Aldehyde dehydrogenase family 3 member A2 (ALDH3A2) in Homo sapiens (entries 1 to 258 of 1034)

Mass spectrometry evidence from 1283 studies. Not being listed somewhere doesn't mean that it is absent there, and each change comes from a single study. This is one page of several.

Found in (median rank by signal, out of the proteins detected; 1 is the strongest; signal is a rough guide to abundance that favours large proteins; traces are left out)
- NUGC-4 cells [rank 58 of 2300 (1 study)]
- granulosa cells [rank 110 of 4000 (4 studies, 86 to 350)]
- OV231 cells [rank 160 of 7200 (1 study)]
- diffuse intrinsic pontine glioma cells [rank 100 of 2600 (1 study)]
- adrenal gland [rank 160 of 6300 (3 studies, 140 to 250)]
- 22Rv1 cells [rank 170 of 5100 (8 studies, middle half 120 to 470)]
- OV81.2 cells [rank 230 of 7200 (1 study)]
- MKN45 cells [rank 140 of 2400 (1 study)]
- HepaRG cells [rank 140 of 2200 (3 studies, 130 to 200)]
- mammary xenograft tumor (Homo sapiens with Mus musculus) [rank 290 of 8100 (1 study)]
- vestibular schwannoma [rank 76 of 530 (1 study)]
- pericytes [rank 280 of 6500 (1 study)]
- BT-20 cells [rank 270 of 6000 (2 studies, 270 to 280)]
- liver [rank 240 of 4700 (21 studies, middle half 190 to 320)]
- primary hepatocytes [rank 250 of 4900 (3 studies, 130 to 320)]
- epidermis of skin equivalent [rank 220 of 3700 (1 study)]
- OE19 cells [rank 220 of 3200 (1 study)]
- differentiated neurons [rank 220 of 3200 (1 study)]
- MFM223 and MDA-MB-231 cells [rank 330 of 6900 (1 study)]
- hepatocytes [rank 230 of 3500 (7 studies, 190 to 500)]
- intestinal epithelial cell monolayers [rank 320 of 5500 (1 study)]
- valve interstitial cells [rank 380 of 7600 (1 study)]
- soleus muscle [rank 300 of 4700 (2 studies, 48 to 560)]
- intestine [rank 230 of 2600 (1 study)]
- intermediate monocytes [rank 290 of 4100 (1 study)]
- enteroids [rank 360 of 6300 (1 study)]
- hepatocyte spheroids [rank 260 of 3200 (3 studies, 170 to 470)]
- patient-derived tumoroids [rank 380 of 6600 (1 study)]
- adipocytes [rank 290 of 3700 (2 studies, 200 to 380)]
- peripheral nerve [rank 110 of 450 (1 study)]
- adrenal medulla [rank 260 of 2400 (1 study)]
- A549 cells (Homo sapiens with Human adenovirus C serotype 5) [rank 390 of 5600 (1 study)]
- kidney tubules [rank 370 of 5000 (1 study)]
- anterior lens capsule [rank 400 of 5500 (1 study)]
- TT cells [rank 480 of 8100 (1 study)]
- liver spheroids [rank 330 of 3700 (2 studies, 140 to 520)]
- HEL cells [rank 410 of 5500 (1 study)]
- kidney tubulointerstitium [rank 450 of 6800 (1 study)]
- Huh1 cells [rank 420 of 5900 (2 studies, 270 to 580)]
- SW1463 cells [rank 520 of 8600 (1 study)]
- jejunal enteroids [rank 460 of 6700 (1 study)]
- craniopharyngioma [rank 350 of 3600 (1 study)]
- sonicate fluid [rank 310 of 2700 (1 study)]
- intrahepatic cholangiocarcinoma cell lines [rank 300 of 2700 (1 study)]
- HSMM-C3 cells [rank 380 of 4100 (1 study)]
- lymph node [rank 270 of 2000 (1 study)]
- jejunal enterocytes [rank 490 of 6200 (1 study)]
- A549 cells (Homo sapiens with Influenza A virus) [rank 550 of 7100 (4 studies, 470 to 610)]
- organotypic epidermis [rank 530 of 6700 (1 study)]
- liver microtissues [rank 240 of 1300 (1 study)]
- HCC1937 cells [rank 420 of 4100 (1 study)]
- HBLAK cells [rank 330 of 2400 (1 study)]
- LS180 cells [rank 710 of 11000 (1 study)]
- femoral artery [rank 420 of 3600 (1 study)]
- Flp-In T-REx 293 cells [rank 630 of 8300 (1 study)]
- KM12C cells [rank 580 of 6800 (1 study)]
- HaCaT cells (Homo sapiens with Human alphaherpesvirus 1) [rank 540 of 5800 (1 study)]
- stratum corneum [rank 440 of 3500 (1 study)]
- cervical squamous cell carcinoma cells [rank 600 of 6300 (1 study)]
- tonsil [rank 450 of 3600 (2 studies, 72 to 840)]
- KM12L4a cells [rank 570 of 5600 (1 study)]
- A549 cells [rank 600 of 6200 (31 studies, middle half 440 to 710)]
- synovial fibroblasts [rank 600 of 6000 (1 study)]
- skin organoid epidermis [rank 660 of 7100 (1 study)]
- temporal artery [rank 510 of 4200 (1 study)]
- H4 neuroglioma cells [rank 460 of 3500 (1 study)]
- NCI-H660 cells [rank 770 of 9500 (1 study)]
- RT-112 cells [rank 400 of 2600 (1 study)]
- HBEC3-KT cells [rank 540 of 4600 (1 study)]
- pericytes (Homo sapiens with Human immunodeficiency virus 1 with Severe acute respiratory syndrome coronavirus 2) [rank 640 of 6500 (1 study)]
- HCCLM3 cells [rank 620 of 5800 (1 study)]
- PEO1 cells [rank 640 of 6300 (1 study)]
- SUIT-2.028 cells [rank 340 of 1700 (1 study)]
- kidney cortex [rank 560 of 4600 (2 studies, 430 to 690)]
- N/TERT-1 keratinocytes [rank 680 of 6900 (1 study)]
- pericytes (Homo sapiens with Severe acute respiratory syndrome coronavirus 2) [rank 670 of 6500 (1 study)]
- jejunal mucosa [rank 670 of 6400 (1 study)]
- kidney [rank 460 of 3000 (9 studies, middle half 420 to 720)]
- esophageal epithelium [rank 420 of 2500 (1 study)]
- bile duct [rank 580 of 4600 (1 study)]
- SU.86.86 cells [rank 770 of 7900 (1 study)]
- epidermal keratinocytes [rank 510 of 3400 (2 studies, 330 to 680)]
- bladder cancer cell lines [rank 610 of 4900 (1 study)]
- prostate cancer organoids [rank 740 of 7100 (1 study)]
- HepAD38 cells [rank 590 of 4400 (1 study)]
- colorectal cancer organoids [rank 700 of 6200 (3 studies, 480 to 1000)]
- HMy2.C1R cells [rank 810 of 7700 (1 study)]
- Huh7 cells (Homo sapiens with MERS coronavirus) [rank 760 of 6900 (1 study)]
- Huh7 cells [rank 770 of 7000 (12 studies, middle half 690 to 940)]
- A673 cells [rank 720 of 5900 (2 studies, 660 to 780)]
- KM12SM cells [rank 780 of 6700 (1 study)]
- WaGa cells (Homo sapiens with Merkel cell polyomavirus) [rank 620 of 4200 (1 study)]
- D283 Med cells [rank 940 of 9600 (1 study)]
- subcutaneous adipose tissue [rank 530 of 3100 (4 studies, 330 to 740)]
- nasal epithelium ALI culture [rank 630 of 4300 (1 study)]
- iris [rank 510 of 2800 (1 study)]
- glioblastoma primary cells [rank 550 of 3200 (1 study)]
- NCI-H292 cells [rank 440 of 2000 (1 study)]
- H4 cells [rank 700 of 5100 (1 study)]
- honeycomb cyst airway [rank 580 of 3500 (1 study)]
- endometrium [rank 620 of 4000 (1 study)]
- occipital artery [rank 640 of 4200 (1 study)]
- ileum [rank 590 of 3500 (1 study)]
- lung adenocarcinoma cells [rank 830 of 7100 (2 studies, 740 to 920)]
- esophagus [rank 520 of 2800 (6 studies, 140 to 800)]
- epithelium overlying fibroblastic foci [rank 500 of 2500 (1 study)]
- thoracic aorta [rank 820 of 6800 (1 study)]
- retina [rank 640 of 4100 (2 studies, 530 to 750)]
- epidermis [rank 380 of 1400 (4 studies, 160 to 1100)]
- gastric cancer cell lines [rank 880 of 7500 (1 study)]
- NUGC cells [rank 480 of 2200 (1 study)]
- double-positive cells [rank 790 of 5800 (1 study)]
- Ishikawa cells [rank 760 of 5400 (2 studies, 720 to 800)]
- pancreatic duct-like organoids [rank 750 of 5200 (2 studies, 580 to 920)]
- telencephalic organoids [rank 800 of 5900 (1 study)]
- neuroepithelial stem cells [rank 600 of 3200 (1 study)]
- PNT1A cells [rank 760 of 5300 (1 study)]
- CaOV3 cells [rank 750 of 5000 (1 study)]
- exocrine pancreas [rank 800 of 5800 (2 studies, 420 to 1200)]
- small airway [rank 540 of 2600 (1 study)]
- urothelial cells [rank 920 of 7500 (1 study)]
- nasal epithelium ALI culture (Homo sapiens with Severe acute respiratory syndrome coronavirus 2) [rank 700 of 4300 (1 study)]
- urothelial cells (Homo sapiens with BK polyomavirus) [rank 920 of 7500 (1 study)]
- retinal pigment epithelium [rank 900 of 7100 (1 study)]
- LGG275 astrocytoma cells [rank 800 of 5300 (1 study)]
- urothelial tumoroids [rank 680 of 3800 (1 study)]
- skeletal muscle fibers [rank 510 of 2200 (7 studies, 82 to 1200)]
- SF188 cells [rank 580 of 2800 (1 study)]
- skin [rank 590 of 2900 (11 studies, middle half 440 to 860)]
- AsPC-1 cells [rank 700 of 4000 (3 studies, 590 to 990)]
- iPSC-derived cardiac cells [rank 910 of 6800 (1 study)]
- A549-hACE2 cells (Homo sapiens with Severe acute respiratory syndrome coronavirus 2) [rank 910 of 6700 (1 study)]
- meningioma [rank 440 of 1600 (2 studies, 320 to 570)]
- A549-hACE2 cells [rank 910 of 6700 (1 study)]
- AGS cells [rank 810 of 5300 (3 studies, 660 to 1200)]
- air-liquid interface bronchial epithelial cultures (Homo sapiens with Rhinovirus C) [rank 490 of 1900 (1 study)]
- pancreatic neuroendocrine neoplasm [rank 940 of 7000 (1 study)]
- iPSC-derived neuronal cells [rank 980 of 7600 (1 study)]
- iPSC-derived retinal pigment epithelium [rank 980 of 7600 (1 study)]
- Huh7 cells (Homo sapiens with SARS coronavirus) [rank 910 of 6500 (1 study)]
- NCI-H2030 cells [rank 850 of 5600 (2 studies, 800 to 910)]
- bronchoalveolar lavage fluid [rank 770 of 4600 (1 study)]
- macrophages [rank 690 of 3600 (2 studies, 530 to 840)]
- melanoma [rank 990 of 7300 (3 studies, 800 to 3200)]
- A549 cells (Homo sapiens with Influenza B virus) [rank 840 of 5300 (1 study)]
- A549 cells (Homo sapiens with Severe acute respiratory syndrome coronavirus 2) [rank 740 of 4100 (4 studies, 610 to 850)]
- cultured adipocytes [rank 900 of 6000 (1 study)]
- medulloblastoma tumor [rank 1100 of 8300 (1 study)]
- neural stem cells [rank 1100 of 8400 (2 studies, 550 to 1600)]
- skin dermal-epidermal junction [rank 350 of 920 (1 study)]
- COR-L24 cells [rank 1100 of 8500 (1 study)]
- PC-3 cells [rank 940 of 6400 (9 studies, middle half 820 to 1000)]
- synovial membrane [rank 990 of 7000 (1 study)]
- heart left ventricle [rank 780 of 4300 (4 studies, 570 to 950)]
- neurons [rank 910 of 5800 (1 study)]
- bile [rank 540 of 2000 (2 studies, 490 to 600)]
- urothelial tumor cells [rank 750 of 3700 (1 study)]
- LNCaP cells [rank 860 of 5000 (8 studies, middle half 530 to 980)]
- T-REx-293 cells [rank 1000 of 7100 (2 studies, 850 to 1200)]
- embryonic stem cells [rank 1000 of 7100 (6 studies, 580 to 2100)]
- HPAC cells [rank 600 of 2400 (3 studies, 370 to 890)]
- H1944 cells [rank 650 of 2700 (1 study)]
- H441 cells [rank 1100 of 7600 (3 studies, 520 to 1200)]
- tubulointerstitium [rank 450 of 1300 (1 study)]
- colon goblet cells [rank 1000 of 6800 (1 study)]
- BEAS-2B cells [rank 630 of 2500 (3 studies, 580 to 2200)]
- interventricular septum [rank 930 of 5400 (1 study)]
- liver endothelial cells [rank 1200 of 8400 (1 study)]
- LS1034 cells [rank 1100 of 7900 (1 study)]
- induced hepatocytes [rank 980 of 5900 (1 study)]
- thyroid gland [rank 810 of 4000 (3 studies, 510 to 870)]
- HepG2 cells [rank 980 of 5800 (21 studies, middle half 770 to 1000)]
- alveoli [rank 480 of 1400 (1 study)]
- MCF10A cells [rank 870 of 4500 (10 studies, middle half 580 to 1100)]
- Ewing sarcoma xenograft tumors (Homo sapiens with Mus musculus) [rank 970 of 5600 (1 study)]
- NCI-H23 cells [rank 960 of 5400 (2 studies, 420 to 1500)]
- muscle-tendon tissue [rank 720 of 3000 (1 study)]
- intestinal organoid monolayers (Homo sapiens with microbial community) [rank 1000 of 6300 (1 study)]
- hepatic stellate cells [rank 1100 of 6400 (1 study)]
- iPSC-derived astrocytes [rank 1100 of 6800 (4 studies, 290 to 2500)]
- HEK293 Flp-In cells [rank 1200 of 8400 (1 study)]
- ventricular zone [rank 690 of 2600 (1 study)]
- HaCaT cells [rank 780 of 3200 (8 studies, middle half 540 to 920)]
- dentate gyrus [rank 950 of 4900 (1 study)]
- NCI-H838 cells [rank 770 of 3100 (1 study)]
- stem cell-derived cardiomyocyte aggregates [rank 870 of 4000 (1 study)]
- HUVEC-CS cells [rank 1100 of 5900 (1 study)]
- testis [rank 870 of 3900 (2 studies, 700 to 1000)]
- pancreatic cancer cells [rank 1100 of 6300 (3 studies, 970 to 2000)]
- bronchial epithelial cells [rank 950 of 4600 (2 studies, 610 to 1300)]
- ARPE-19 cells [rank 1100 of 6600 (2 studies, 1100 to 1200)]
- pancreatic tumor [rank 1000 of 5100 (4 studies, 630 to 2800)]
- cardiac endothelial cells [rank 1300 of 8400 (1 study)]
- NB1 cells [rank 1300 of 8300 (2 studies, 1200 to 1400)]
- skin tumor [rank 1100 of 6500 (1 study)]
- BT-549 cells [rank 1200 of 7000 (3 studies, 740 to 1700)]
- glioblastoma cells [rank 860 of 3600 (7 studies, 580 to 1800)]
- iPSC-derived cardioids [rank 970 of 4600 (1 study)]
- duodenum [rank 530 of 1300 (2 studies, 500 to 550)]
- embryoid bodies [rank 1200 of 7200 (1 study)]
- MIA PaCa-2 cells [rank 1000 of 5200 (11 studies, middle half 970 to 1100)]
- MKL-1 cells (Homo sapiens with Merkel cell polyomavirus) [rank 910 of 3900 (1 study)]
- Hep3B2.1-7 cells [rank 1200 of 6600 (1 study)]
- hepatocyte-like cells [rank 840 of 3300 (1 study)]
- 293T cells (Homo sapiens with Severe acute respiratory syndrome coronavirus 2) [rank 1300 of 7600 (1 study)]
- A549-ACE2 cells [rank 1100 of 5700 (3 studies, 440 to 1400)]
- left atrium [rank 1100 of 5300 (1 study)]
- pheochromocytoma cells [rank 890 of 3600 (1 study)]
- monocyte-derived macrophages [rank 920 of 3900 (10 studies, middle half 740 to 1200)]
- WM239A cells [rank 1300 of 7200 (1 study)]
- lung alveoli [rank 610 of 1700 (1 study)]
- HSC-6 cells [rank 840 of 3200 (1 study)]
- cancer cell lines [rank 1200 of 6900 (2 studies, 480 to 2000)]
- visceral adipose tissue [rank 700 of 2300 (3 studies, 350 to 1000)]
- C3A cells [rank 870 of 3400 (1 study)]
- pancreas [rank 890 of 3600 (6 studies, 140 to 2000)]
- NIH:OVCAR-3 cells [rank 1000 of 4900 (1 study)]
- patient-derived glioblastoma cells [rank 960 of 4100 (1 study)]
- neural stem cell spheroids [rank 770 of 2600 (1 study)]
- skull [rank 980 of 4200 (2 studies, 730 to 1200)]
- lung tumor [rank 1000 of 4700 (5 studies, 690 to 1600)]
- mitral valve [rank 820 of 3000 (1 study)]
- proximal tubular epithelial cells [rank 1200 of 6400 (1 study)]
- colorectal adenoma [rank 1100 of 5200 (2 studies)]
- CHLA-266 cells [rank 800 of 2700 (1 study)]
- DKFZ-BT66 cells [rank 1200 of 5700 (1 study)]
- induced pluripotent stem cells [rank 1300 of 7300 (18 studies, middle half 1100 to 1700)]
- stem cell-derived cerebral organoids [rank 1100 of 5600 (1 study)]
- medulloblastoma [rank 1300 of 7700 (2 studies, 1000 to 1700)]
- Merkel cell carcinoma xenograft tumor (Homo sapiens with Mus musculus) [rank 1600 of 11000 (1 study)]
- prostate cancer cells [rank 1300 of 7100 (3 studies, 300 to 1300)]
- trophectoderm-like cells [rank 1400 of 8600 (1 study)]
- high-grade glioma [rank 910 of 3500 (2 studies, 830 to 980)]
- lung [rank 900 of 3400 (9 studies, middle half 780 to 1100)]
- OVCAR-3 cells [rank 1300 of 7300 (3 studies, 280 to 1500)]
- A549-ACE2 cells (Homo sapiens with Severe acute respiratory syndrome coronavirus 2) [rank 1200 of 5700 (3 studies, 530 to 1400)]
- MKN cells [rank 740 of 2200 (1 study)]
- kidney endothelial cells [rank 1400 of 8500 (1 study)]
- right atrial appendage [rank 980 of 3900 (1 study)]
- liver metastasis [rank 1300 of 7000 (1 study)]
- PSN1 cells [rank 1500 of 8900 (1 study)]
- BT12 cells [rank 760 of 2400 (1 study)]
- A549-ACE2 cells (Homo sapiens with Severe acute respiratory syndrome-related coronavirus) [rank 1200 of 5700 (1 study)]
- A375R cells [rank 1200 of 5600 (1 study)]
- pancreatic tumor epithelium [rank 880 of 3200 (1 study)]
- HPAF-II cells [rank 820 of 2700 (3 studies, 670 to 900)]
- CuFi-5 cells [rank 950 of 3700 (1 study)]
- breast [rank 1200 of 5900 (3 studies, 620 to 1500)]
- adipose tissue mast cells [rank 860 of 3000 (1 study)]
- SNU-387 cells [rank 1300 of 6300 (2 studies, 540 to 2000)]
- HFFF2 cells (Homo sapiens with Human betaherpesvirus 5) [rank 1300 of 6800 (1 study)]
- Purkinje cells [rank 920 of 3400 (1 study)]
- NT2-D1 cells [rank 1100 of 4800 (1 study)]
- Huh-7 Lunet cells [rank 820 of 2700 (1 study)]
- OKF6/TERT1 cells [rank 1000 of 4100 (1 study)]
- KYSE-270 cells [rank 1400 of 8300 (1 study)]
- SK-MEL-2 cells [rank 1300 of 6600 (1 study)]
- ileal surface epithelium [rank 520 of 1100 (1 study)]